== Nopchap1 – NOP protein chaperone 1, Mus musculus ==

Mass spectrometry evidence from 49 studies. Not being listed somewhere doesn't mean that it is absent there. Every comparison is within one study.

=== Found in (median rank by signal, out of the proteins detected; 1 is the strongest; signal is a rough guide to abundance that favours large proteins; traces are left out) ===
* late 1-cell embryo; no. 750 of 5200 (2 studies, 540 to 960)
* late 2-cell embryo; no. 1100 of 5200 (2 studies, 780 to 1300)
* mini-oocytes; no. 1200 of 6000 (1 study)
* MII oocytes; no. 1200 of 5200 (3 studies, 1200 to 1400)
* full-grown oocytes; no. 1100 of 3200 (2 studies, 900 to 1300)
* oocytes; no. 1100 of 2800 (4 studies, 860 to 1800)
* 1-cell embryo; no. 1100 of 2500 (1 study)
* morula; no. 1900 of 4300 (2 studies, 1800 to 1900)
* 2-cell embryo; no. 1400 of 2200 (1 study)
* oocytes and preimplantation embryos; no. 1600 of 2600 (1 study)
* spermatogonia; no. 2600 of 5900 (2 studies, 2000 to 3200)
* small cell lung cancer cells; no. 2700 of 5700 (1 study)
* blastocyst; no. 2800 of 5100 (2 studies, 2700 to 2900)
* neuroblastoma tumor; no. 3800 of 8200 (2 studies, 3000 to 4500)
* embryonic stem cells; no. 3400 of 6400 (3 studies, 3300 to 4100)
* induced regulatory T cells; no. 2600 of 3800 (1 study)
* spinal cord stem cell cultures; no. 4400 of 7700 (1 study)
* immortalized bone marrow-derived macrophages; no. 4100 of 6300 (1 study)
* IMG microglial cells; no. 4600 of 7700 (2 studies, 3600 to 5600)
* CD8+ T cells; no. 4700 of 7100 (3 studies, 4200 to 5100)
* CD4+ T cells; no. 4700 of 7200 (2 studies, 4400 to 5000)
* NIH-3T3 cells; no. 4700 of 6800 (1 study)
* muscle stem cells; no. 4800 of 6900 (1 study)
* spermatocytes; no. 4900 of 7000 (1 study)
* embryo head; no. 5000 of 7400 (1 study)
* Hepa 1-6 cells; no. 5200 of 7800 (1 study)
* blood progenitor cells; no. 5400 of 8300 (1 study)
* BV-2 cells; no. 5400 of 8100 (1 study)
* dorsal root ganglion; no. 6000 of 8800 (2 studies, 5400 to 6600)
* brain; no. 7000 of 11000 (1 study)
* kidney; no. 7200 of 11000 (1 study)

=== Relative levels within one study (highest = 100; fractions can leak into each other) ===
* late 1-cell embryo 100, late 2-cell embryo 67, 4-cell embryo 65, MII oocytes 48, down to blastocyst 15
* fractions of neural stem cells: cytosol 100, whole 68, nucleus 27

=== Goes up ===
* LPS + IL-4 stimulation vs naive [primary B cells from mouse lymph nodes, activated in culture]: 4x (n=3)
* activated vs naive [primary B cells from mouse lymph nodes]: 1.9x (n=3)
* LPS and IL-4 (24 h) vs naive [CD19+ B cells sorted from lymph nodes of adult C57BL/6 mice]: 1.8x (n=3)
* anti-CD40 + IL-4 (40 h) vs naive [B cells purified from lymph nodes of adult C57BL/6 mice]: 1.9x (n=3)
* anti-IgM + anti-CD40 (40 h) vs naive [B cells purified from lymph nodes of adult C57BL/6 mice]: 1.8x (n=3)
* anti-IgM + anti-CD40 + IL-4 (40 h) vs naive [B cells purified from lymph nodes of adult C57BL/6 mice]: 1.8x (n=3)
* anti-IgM + IL-4 (40 h) vs naive [B cells purified from lymph nodes of adult C57BL/6 mice]: 2.3x (n=3)
* late 1-cell embryo vs MII oocyte [mouse oocytes and preimplantation embryos]: 2.1x (n=3)
* low arginine vs normal arginine medium, both with DMSO [mouse MBEC4 brain microvascular endothelial cells]: 2x (n=3)
* low arginine vs normal arginine medium, both with GCN2iB [mouse MBEC4 brain microvascular endothelial cells]: 1.9x (n=3)
* postnatal day 5 vs day 2 [oocytes isolated from mouse ovaries]: 6.4x (n=6)
* postnatal day 15 vs day 10 [oocytes isolated from mouse ovaries]: 1.9x (n=6)

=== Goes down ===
* 8-cell embryo vs 4-cell embryo [mouse oocytes and preimplantation embryos]: 2.2x (n=3)
* blastocyst vs full-grown oocyte [blastocysts from C57BL/6J female x PWK/PhJ male mice, cultured in vitro from 8-cell embryos vs full-grown oocytes of C57BL/6J female mice]: 11x (n=2)
* methyl beta-cyclodextrin (6 h) vs vehicle [membrane fraction of bone marrow cells from INR leukemic mice cultured ex vivo]: 1.6x (n=3)
* 2i + LIF medium vs serum + LIF medium [chromatin purified by SPACE from 46C mouse embryonic stem cells]: 2.4x (n=2)
* 50 nM rapamycin (40 h) vs DMSO in Ctu1 knockout cells [mouse EPP2 pancreatic cancer cells with doxycycline-induced Cas9]: 2.1x (n=5)
* Pam3CSK4 priming then transfected lipid IVa vs untreated [immortalized bone-marrow-derived macrophages from mice]: 3.4x (n=3)
* 8F mini-oocytes (day 21) vs in vivo fully grown oocytes [oocyte-like cells (mini-oocytes) induced in culture from mouse embryonic stem cells vs fully grown oocytes collected from ovaries of mice]: 1.7x (n=3)
* valinomycin with oleic acid vs valinomycin alone [mouse NIH-3T3 fibroblasts]: quantified only in Valinomycin (n=3)
* zygotene vs leptotene spermatocytes [sorted male germ cells from mouse testis]: 3.8x (n=3)

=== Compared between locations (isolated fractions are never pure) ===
* nucleus vs whole cell input [mouse neural stem cells]: 2.3x lower (n=4)
* nucleus vs cytosol [mouse neural stem cells]: 3.4x lower (n=4)

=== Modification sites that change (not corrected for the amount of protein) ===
* S143 phosphorylation (Q9CX66): HBSS starvation (1 h) vs fed DMEM, in ULK1-re-expressing cells [ULK1/ULK2 double knockout mouse embryonic fibroblasts]: 2x lower (n=5)
* S177 phosphorylation (Q9CX66): chronic insulin vs untreated, both insulin-stimulated [mouse 3T3-L1 adipocytes differentiated in culture]: 3.1x higher (n=4)
* S177 phosphorylation (Q9CX66): TNF vs untreated, both insulin-stimulated [mouse 3T3-L1 adipocytes differentiated in culture]: 3.1x higher (n=4)
* S177 phosphorylation (Q9CX66): TNF vs untreated, both unstimulated [mouse 3T3-L1 adipocytes differentiated in culture]: 2.4x higher (n=4)
* S177 phosphorylation (Q9CX66): JAK2 V617F vs wild-type JAK2, both untreated [mouse Ba/F3 pro-B cells expressing JAK2]: 2.2x lower (n=4)
* S177 phosphorylation (Q9CX66): EPO vs untreated, wild-type JAK2 [mouse Ba/F3 pro-B cells expressing JAK2]: 1.8x lower (n=4)
* S177 phosphorylation (Q9CX66): HBSS starvation (1 h) vs fed DMEM, in ULK1-re-expressing cells [ULK1/ULK2 double knockout mouse embryonic fibroblasts]: 1.9x lower (n=5)
* S177 phosphorylation (Q9CX66): 4OHT induction of cRAF-ErT2 (2 h) vs non-induced, both with DMSO [Erk1-knockout, Erk2-null mouse embryonic stem cells expressing analogue-sensitive Erk2 Q103A and inducible cRAF-ErT2]: 1.4x lower (n=3)
* S177 phosphorylation (Q9CX66): day 3 vs day 1 after plating, wild-type Erk1 [mouse NIH3T3 cell clones stably expressing human Erk1]: 3.6x lower (n=3)
* S177 phosphorylation (Q9CX66): day 3 vs day 1 after plating, Erk1 R84H [mouse NIH3T3 cell clones stably expressing human Erk1]: 4x lower (n=3)
* S66 phosphorylation (Q9CX66): insulin (100 nM, 10 min) vs no insulin, in control cells [mouse 3T3-L1 adipocytes differentiated in culture]: 3.9x higher (n=6)
* S66 phosphorylation (Q9CX66): insulin (100 nM, 10 min) vs no insulin, in dexamethasone-treated cells [mouse 3T3-L1 adipocytes differentiated in culture]: 3.9x higher (n=4)
* S66 phosphorylation (Q9CX66): insulin (100 nM, 10 min) vs no insulin, in MPQ-treated cells [mouse 3T3-L1 adipocytes differentiated in culture]: 3.5x higher (n=4)
* S66 phosphorylation (Q9CX66): insulin (100 nM, 10 min) vs no insulin, in antimycin A-treated cells [mouse 3T3-L1 adipocytes differentiated in culture]: 3.1x higher (n=4)
* S66 phosphorylation (Q9CX66): 4OHT induction of cRAF-ErT2 (2 h) vs non-induced, both with DMSO [Erk1-knockout, Erk2-null mouse embryonic stem cells expressing analogue-sensitive Erk2 Q103A and inducible cRAF-ErT2]: 3.2x higher (n=3)
* S66 phosphorylation (Q9CX66): 1-NM-PP1 vs DMSO pretreatment, both with 4OHT induction [Erk1-knockout, Erk2-null mouse embryonic stem cells expressing analogue-sensitive Erk2 Q103A and inducible cRAF-ErT2]: 2.8x lower (n=3)